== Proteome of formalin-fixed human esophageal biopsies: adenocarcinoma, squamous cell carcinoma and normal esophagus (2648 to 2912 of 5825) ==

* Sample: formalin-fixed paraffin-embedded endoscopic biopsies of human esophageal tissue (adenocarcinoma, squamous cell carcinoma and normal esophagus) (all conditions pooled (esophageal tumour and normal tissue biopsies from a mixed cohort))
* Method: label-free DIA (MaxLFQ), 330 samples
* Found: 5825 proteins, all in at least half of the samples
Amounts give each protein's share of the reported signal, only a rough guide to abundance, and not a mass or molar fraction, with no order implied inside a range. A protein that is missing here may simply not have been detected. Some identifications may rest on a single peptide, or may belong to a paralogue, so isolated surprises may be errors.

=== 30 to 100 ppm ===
* AACS – Acetoacetyl-CoA synthetase [Q86V21]
* ACAP2 – Arf-GAP with coiled-coil, ANK repeat and PH domain-containing protein 2 [Q15057]
* ACSL4 – Long-chain-fatty-acid--CoA ligase 4 [O60488]
* AGMAT – Guanidino acid hydrolase, mitochondrial [Q9BSE5]
* AGPAT1 – 1-acyl-sn-glycerol-3-phosphate acyltransferase alpha [Q99943]
* AHSG – Alpha-2-HS-glycoprotein [P02765]
* AIDA – Axin interactor, dorsalization-associated protein [Q96BJ3]
* AIMP2 – Aminoacyl tRNA synthase complex-interacting multifunctional protein 2 [Q13155]
* ALDH1L2 – Mitochondrial 10-formyltetrahydrofolate dehydrogenase [Q3SY69]
* ALG1 – Chitobiosyldiphosphodolichol beta-mannosyltransferase [Q9BT22]
* ALG5 – Dolichyl-phosphate beta-glucosyltransferase [Q9Y673]
* ANAPC7 – Anaphase-promoting complex subunit 7 [Q9UJX3]
* ANKZF1 – tRNA endonuclease ANKZF1 [Q9H8Y5]
* AQR – RNA helicase aquarius [O60306]
* ARAF – Serine/threonine-protein kinase A-Raf [P10398]
* ARHGAP45 – Rho GTPase-activating protein 45 [Q92619]
* ARHGEF12 – Rho guanine nucleotide exchange factor 12 [Q9NZN5]
* BAG2 – BAG family molecular chaperone regulator 2 [O95816]
* BCAS1 – Breast carcinoma-amplified sequence 1 [O75363]
* BICD2 – Protein bicaudal D homolog 2 [Q8TD16]
* BPIFB1 – BPI fold-containing family B member 1 [Q8TDL5]
* BRK1 – Protein BRICK1 [Q8WUW1]
* BST1 – ADP-ribosyl cyclase/cyclic ADP-ribose hydrolase 2 [Q10588]
* C11orf68 – UPF0696 protein C11orf68 [Q9H3H3]
* C1QB – Complement C1q subcomponent subunit B [P02746]
* C8A – Complement component C8 alpha chain [P07357]
* C8B – Complement component C8 beta chain [P07358]
* CARMIL1 – F-actin-uncapping protein LRRC16A [Q5VZK9]
* CBX1 – Chromobox protein homolog 1 [P83916]
* CD2BP2 – CD2 antigen cytoplasmic tail-binding protein 2 [O95400]
* CDC23 – Cell division cycle protein 23 homolog [Q9UJX2]
* CEMIP2 – Cell surface hyaluronidase CEMIP2 [Q9UHN6]
* CFAP20 – Cilia- and flagella-associated protein 20 [Q9Y6A4]
* CFI – Complement factor I [P05156]
* CHI3L1 – Chitinase-3-like protein 1 [P36222]
* CLCN7 – H(+)/Cl(-) exchange transporter 7 [P51798]
* CLPP – ATP-dependent Clp protease proteolytic subunit, mitochondrial [Q16740]
* COG3 – Conserved oligomeric Golgi complex subunit 3 [Q96JB2]
* COG5 – Conserved oligomeric Golgi complex subunit 5 [Q9UP83]
* COG8 – Conserved oligomeric Golgi complex subunit 8 [Q96MW5]
* COL17A1 – Collagen alpha-1(XVII) chain [Q9UMD9]
* COL21A1 – Collagen alpha-1(XXI) chain [Q96P44]
* COL8A1 – Collagen alpha-1(VIII) chain [P27658]
* COMMD9 – COMM domain-containing protein 9 [Q9P000]
* COMT – Catechol O-methyltransferase [P21964]
* CORO2A – Coronin-2A [Q92828]
* COX7C – Cytochrome c oxidase subunit 7C, mitochondrial [P15954]
* CPQ – Carboxypeptidase Q [Q9Y646]
* CPSF2 – Cleavage and polyadenylation specificity factor subunit 2 [Q9P2I0]
* CTR9 – RNA polymerase-associated protein CTR9 homolog [Q6PD62]
* CUL4B – Cullin-4B [Q13620]
* CWF19L1 – CWF19-like protein 1 [Q69YN2]
* CYSTM1 – Cysteine-rich and transmembrane domain-containing protein 1 [Q9H1C7]
* DAB2 – Disabled homolog 2 [P98082]
* DCAF13 – DDB1- and CUL4-associated factor 13 [Q9NV06]
* DCTN4 – Dynactin subunit 4 [Q9UJW0]
* DHX57 – Putative ATP-dependent RNA helicase DHX57 [Q6P158]
* DMTN – Dematin [Q08495]
* DNAAF5 – Dynein axonemal assembly factor 5 [Q86Y56]
* DNAJB2 – DnaJ homolog subfamily B member 2 [P25686]
* DOCK7 – Dedicator of cytokinesis protein 7 [Q96N67]
* ELP3 – Elongator complex protein 3 [Q9H9T3]
* EPB41 – Protein 4.1 [P11171]
* EPS15 – Epidermal growth factor receptor substrate 15 [P42566]
* EPS15L1 – Epidermal growth factor receptor substrate 15-like 1 [Q9UBC2]
* EXOSC5 – Exosome complex component RRP46 [Q9NQT4]
* EXOSC6 – Exosome complex component MTR3 [Q5RKV6]
* FARP1 – FERM, ARHGEF and pleckstrin domain-containing protein 1 [Q9Y4F1]
* FBLIM1 – Filamin-binding LIM protein 1 [Q8WUP2]
* FGR – Tyrosine-protein kinase Fgr [P09769]
* FHL1 – Four and a half LIM domains protein 1 [Q13642]
* FKBP8 – Peptidyl-prolyl cis-trans isomerase FKBP8 [Q14318]
* FMOD – Fibromodulin [Q06828]
* FTO – Alpha-ketoglutarate-dependent dioxygenase FTO [Q9C0B1]
* FUNDC2 – FUN14 domain-containing protein 2 [Q9BWH2]
* GALNT4 – Polypeptide N-acetylgalactosaminyltransferase 4 [Q8N4A0]
* GATB – Glutamyl-tRNA(Gln) amidotransferase subunit B, mitochondrial [O75879]
* GATD1 – Glutamine amidotransferase-like class 1 domain-containing protein 1 [Q8NB37]
* GIGYF2 – GRB10-interacting GYF protein 2 [Q6Y7W6]
* GLYR1 – Cytokine-like nuclear factor N-PAC [Q49A26]
* GM2A – Ganglioside GM2 activator [P17900]
* GPAA1 – GPI-anchor transamidase component GPAA1 [O43292]
* GPX8 – Probable glutathione peroxidase 8 [Q8TED1]
* GRN – Progranulin [P28799]
* GTF2B – Transcription initiation factor IIB [Q00403]
* GTF2F2 – General transcription factor IIF subunit 2 [P13984]
* HCLS1 – Hematopoietic lineage cell-specific protein [P14317]
* HID1 – Protein HID1 [Q8IV36]
* HSD17B2 – 17-beta-hydroxysteroid dehydrogenase type 2 [P37059]
* HSPA4L – Heat shock 70 kDa protein 4L [O95757]
* HSPB6 – Heat shock protein beta-6 [O14558]
* HTRA2 – Serine protease HTRA2, mitochondrial [O43464]
* IFI35 – Interferon-induced 35 kDa protein [P80217]
* IGHV2-70D – Immunoglobulin heavy variable 2-70D [A0A0C4DH43]
* IGKV2D-24/IGKV2-24 – Probable non-functional immunoglobulin kappa variable 2D-24 [A0A075B6R9]
* IGLV7-46 – Immunoglobulin lambda variable 7-46 [A0A075B6I9]
* IK – Protein Red [Q13123]
* INTS6 – Integrator complex subunit 6 [Q9UL03]
* IPO9 – Importin-9 [Q96P70]
* ITPR1 – Inositol 1,4,5-trisphosphate-gated calcium channel ITPR1 [Q14643]
* IVD – Isovaleryl-CoA dehydrogenase, mitochondrial [P26440]
* KDSR – 3-ketodihydrosphingosine reductase [Q06136]
* KRT76 – Keratin, type II cytoskeletal 2 oral [Q01546]
* KRT86 – Keratin, type II cuticular Hb6 [O43790]
* L1RE1 – LINE-1 retrotransposable element ORF1 protein [Q9UN81]
* LIMS1 – LIM and senescent cell antigen-like-containing domain protein 1 [P48059]
* LIPF – Gastric triacylglycerol lipase [P07098]
* LRPAP1 – Alpha-2-macroglobulin receptor-associated protein [P30533]
* LRRC40 – Leucine-rich repeat-containing protein 40 [Q9H9A6]
* LUZP1 – Leucine zipper protein 1 [Q86V48]
* MBOAT2 – Membrane-bound glycerophospholipid O-acyltransferase 2 [Q6ZWT7]
* METTL26 – Methyltransferase-like 26 [Q96S19]
* MFAP1 – Microfibrillar-associated protein 1 [P55081]
* MFGE8 – Lactadherin [Q08431]
* MGAT2 – Alpha-1,6-mannosyl-glycoprotein 2-beta-N-acetylglucosaminyltransferase [Q10469]
* MGST1 – Microsomal glutathione S-transferase 1 [P10620]
* MIPEP – Mitochondrial intermediate peptidase [Q99797]
* MLF2 – Myeloid leukemia factor 2 [Q15773]
* MRI1 – Methylthioribose-1-phosphate isomerase [Q9BV20]
* MRPL10 – Large ribosomal subunit protein uL10m [Q7Z7H8]
* MRPL13 – Large ribosomal subunit protein uL13m [Q9BYD1]
* MRPL22 – Large ribosomal subunit protein uL22m [Q9NWU5]
* MRPL45 – Large ribosomal subunit protein mL45 [Q9BRJ2]
* MRPL47 – Large ribosomal subunit protein uL29m [Q9HD33]
* MRPL48 – Large ribosomal subunit protein mL48 [Q96GC5]
* MRPL49 – Large ribosomal subunit protein mL49 [Q13405]
* MRPL55 – Large ribosomal subunit protein mL55 [Q7Z7F7]
* MRPS26 – Small ribosomal subunit protein mS26 [Q9BYN8]
* MRPS5 – Small ribosomal subunit protein uS5m [P82675]
* MRPS6 – Small ribosomal subunit protein bS6m [P82932]
* NBEAL2 – Neurobeachin-like protein 2 [Q6ZNJ1]
* NDUFA12 – NADH dehydrogenase [ubiquinone] 1 alpha subcomplex subunit 12 [Q9UI09]
* NDUFA7 – NADH dehydrogenase [ubiquinone] 1 alpha subcomplex subunit 7 [O95182]
* NEU1 – Sialidase-1 [Q99519]
* NEXN – Nexilin [Q0ZGT2]
* NMRAL1 – NmrA-like family domain-containing protein 1 [Q9HBL8]
* NOP9 – Nucleolar protein 9 [Q86U38]
* NPC2 – NPC intracellular cholesterol transporter 2 [P61916]
* NTPCR – Cancer-related nucleoside-triphosphatase [Q9BSD7]
* NUCB2 – Nucleobindin-2 [P80303]
* NUP62 – Nuclear pore glycoprotein p62 [P37198]
* OLFML3 – Olfactomedin-like protein 3 [Q9NRN5]
* OTULINL – Inactive ubiquitin thioesterase OTULINL [Q9NUU6]
* P4HA1 – Prolyl 4-hydroxylase subunit alpha-1 [P13674]
* PADI4 – Protein-arginine deiminase type-4 [Q9UM07]
* PBRM1 – Protein polybromo-1 [Q86U86]
* PGM2L1 – Glucose 1,6-bisphosphate synthase [Q6PCE3]
* PIEZO1 – Piezo-type mechanosensitive ion channel component 1 [Q92508]
* PIN4 – Peptidyl-prolyl cis-trans isomerase NIMA-interacting 4 [Q9Y237]
* PIR – Pirin [O00625]
* PITHD1 – PITH domain-containing protein 1 [Q9GZP4]
* PLEKHA5 – Pleckstrin homology domain-containing family A member 5 [Q9HAU0]
* PNPLA6 – Patatin-like phospholipase domain-containing protein 6 [Q8IY17]
* POLR2H – DNA-directed RNA polymerases I, II, and III subunit RPABC3 [P52434]
* PPAN – Suppressor of SWI4 1 homolog [Q9NQ55]
* PRPSAP2 – Phosphoribosyl pyrophosphate synthase-associated protein 2 [O60256]
* PRRC2C – Protein PRRC2C [Q9Y520]
* PTER – N-acetyltaurine hydrolase [Q96BW5]
* PTP4A1 – Protein tyrosine phosphatase type IVA 1 [Q93096]
* PTRHD1 – Putative peptidyl-tRNA hydrolase PTRHD1 [Q6GMV3]
* RAB43 – Ras-related protein Rab-43 [Q86YS6]
* RAD23A – UV excision repair protein RAD23 homolog A [P54725]
* RANBP3 – Ran-binding protein 3 [Q9H6Z4]
* RDH11 – Retinol dehydrogenase 11 [Q8TC12]
* RHEB – GTP-binding protein Rheb [Q15382]
* RIGI – Antiviral innate immune response receptor RIG-I [O95786]
* RMDN3 – Regulator of microtubule dynamics protein 3 [Q96TC7]
* RRAGA – Ras-related GTP-binding protein A [Q7L523]
* RRM1 – Ribonucleoside-diphosphate reductase large subunit [P23921]
* RRM2 – Ribonucleoside-diphosphate reductase subunit M2 [P31350]
* RTN4IP1 – NAD(P)H oxidoreductase RTN4IP1, mitochondrial [Q8WWV3]
* SAMD9 – Sterile alpha motif domain-containing protein 9 [Q5K651]
* SCRN1 – Secernin-1 [Q12765]
* SEC63 – Translocation protein SEC63 homolog [Q9UGP8]
* SELENOM – Selenoprotein M [Q8WWX9]
* SEPHS1 – Selenide, water dikinase 1 [P49903]
* SERPINB8 – Serpin B8 [P50452]
* SH3KBP1 – SH3 domain-containing kinase-binding protein 1 [Q96B97]
* SIRPA – Tyrosine-protein phosphatase non-receptor type substrate 1 [P78324]
* SKIC2 – Superkiller complex protein 2 [Q15477]
* SLC35B2 – Adenosine 3'-phospho 5'-phosphosulfate transporter 1 [Q8TB61]
* SLC4A1AP – Kanadaptin [Q9BWU0]
* SLMAP – Sarcolemmal membrane-associated protein [Q14BN4]
* SMARCC1 – SWI/SNF complex subunit SMARCC1 [Q92922]
* SMS – Spermine synthase [P52788]
* SNAP29 – Synaptosomal-associated protein 29 [O95721]
* SNRNP27 – U4/U6.U5 small nuclear ribonucleoprotein 27 kDa protein [Q8WVK2]
* SRP54 – Signal recognition particle subunit SRP54 [P61011]
* SRPK1 – SRSF protein kinase 1 [Q96SB4]
* STAT6 – Signal transducer and activator of transcription 6 [P42226]
* SULT1A1 – Sulfotransferase 1A1 [P50225]
* SUPT4H1 – Transcription elongation factor SPT4 [P63272]
* TBC1D17 – TBC1 domain family member 17 [Q9HA65]
* THOC6 – THO complex subunit 6 [Q86W42]
* TIMM44 – Mitochondrial import inner membrane translocase subunit TIM44 [O43615]
* TJP3 – Tight junction protein ZO-3 [O95049]
* TPBG – Trophoblast glycoprotein [Q13641]
* TPMT – Thiopurine S-methyltransferase [P51580]
* TRMT10C – tRNA methyltransferase 10 homolog C [Q7L0Y3]
* TRPM4 – Transient receptor potential cation channel subfamily M member 4 [Q8TD43]
* UBA3 – NEDD8-activating enzyme E1 catalytic subunit [Q8TBC4]
* UBL4A – Ubiquitin-like protein 4A [P11441]
* USP10 – Ubiquitin carboxyl-terminal hydrolase 10 [Q14694]
* USP24 – Ubiquitin carboxyl-terminal hydrolase 24 [Q9UPU5]
* USP47 – Ubiquitin carboxyl-terminal hydrolase 47 [Q96K76]
* UTP4 – U3 small nucleolar RNA-associated protein 4 homolog [Q969X6]
* VAC14 – Protein VAC14 homolog [Q08AM6]
* VPS26B – Vacuolar protein sorting-associated protein 26B [Q4G0F5]
* WASL – Actin nucleation-promoting factor WASL [O00401]
* WDR13 – WD repeat-containing protein 13 [Q9H1Z4]
* WDR36 – WD repeat-containing protein 36 [Q8NI36]
* XPOT – Exportin-T [O43592]
* XRCC1 – DNA repair protein XRCC1 [P18887]
* ZC3H4 – Zinc finger CCCH domain-containing protein 4 [Q9UPT8]
* ZFPL1 – Zinc finger protein-like 1 [O95159]

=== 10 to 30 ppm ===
* ACP5 – Tartrate-resistant acid phosphatase type 5 [P13686]
* AOC1 – Diamine oxidase [copper-containing] [P19801]
* ARG1 – Arginase-1 [P05089]
* ARHGAP18 – Rho GTPase-activating protein 18 [Q8N392]
* ARL6IP1 – ADP-ribosylation factor-like protein 6-interacting protein 1 [Q15041]
* BORCS6 – BLOC-1-related complex subunit 6 [Q96GS4]
* BTAF1 – TATA-binding protein-associated factor 172 [O14981]
* CFDP1 – Craniofacial development protein 1 [Q9UEE9]
* CHD2 – Chromodomain-helicase-DNA-binding protein 2 [O14647]
* CHERP – Calcium homeostasis endoplasmic reticulum protein [Q8IWX8]
* CPB2 – Carboxypeptidase B2 [Q96IY4]
* DDX47 – Probable ATP-dependent RNA helicase DDX47 [Q9H0S4]
* DENND10 – DENN domain-containing protein 10 [Q8TCE6]
* DR1 – Protein Dr1 [Q01658]
* ELMOD2 – ELMO domain-containing protein 2 [Q8IZ81]
* ERBB2 – Receptor tyrosine-protein kinase erbB-2 [P04626]
* GATM – Glycine amidinotransferase, mitochondrial [P50440]
* GOLGA5 – Golgin subfamily A member 5 [Q8TBA6]
* GRWD1 – Glutamate-rich WD repeat-containing protein 1 [Q9BQ67]
* HINT2 – Adenosine 5'-monophosphoramidase HINT2 [Q9BX68]
* IRF2BP1 – Interferon regulatory factor 2-binding protein 1 [Q8IU81]
* KLC1 – Kinesin light chain 1 [Q07866]
* LSM2 – U6 snRNA-associated Sm-like protein LSm2 [Q9Y333]
* MTOR – Serine/threonine-protein kinase mTOR [P42345]
* MUC13 – Mucin-13 [Q9H3R2]
* MYO1A – Unconventional myosin-Ia [Q9UBC5]
* NCK1 – SH2/SH3 adapter protein NCK1 [P16333]
* NOL7 – U3 small nucleolar RNA-associated protein NOL7 [Q9UMY1]
* NXF1 – Nuclear RNA export factor 1 [Q9UBU9]
* PALM2AKAP2 – PALM2-AKAP2 fusion protein [Q9Y2D5]
* PEX11B – Peroxisomal membrane protein 11B [O96011]
* PIGT – GPI-anchor transamidase component PIGT [Q969N2]
* PPIL1 – Peptidyl-prolyl cis-trans isomerase-like 1 [Q9Y3C6]
* PRPF38B – Pre-mRNA-splicing factor 38B [Q5VTL8]
* PUM1 – Pumilio homolog 1 [Q14671]
* RALGAPA2 – Ral GTPase-activating protein subunit alpha-2 [Q2PPJ7]
* RBM12B – RNA-binding protein 12B [Q8IXT5]
* RBP1 – Retinol-binding protein 1 [P09455]
* RIPK1 – Receptor-interacting serine/threonine-protein kinase 1 [Q13546]
* RNF20 – E3 ubiquitin-protein ligase BRE1A [Q5VTR2]
* RPP25L – Ribonuclease P protein subunit p25-like protein [Q8N5L8]
* SAFB2 – Scaffold attachment factor B2 [Q14151]
* SLC30A7 – Zinc transporter 7 [Q8NEW0]
* SNX17 – Sorting nexin-17 [Q15036]
* TBCD – Tubulin-specific chaperone D [Q9BTW9]
* TESC – Calcineurin B homologous protein 3 [Q96BS2]
* TMED5 – Transmembrane emp24 domain-containing protein 5 [Q9Y3A6]
* TP53BP1 – TP53-binding protein 1 [Q12888]
* TRMT6 – tRNA (adenine(58)-N(1))-methyltransferase non-catalytic subunit TRM6 [Q9UJA5]
* WRNIP1 – ATPase WRNIP1 [Q96S55]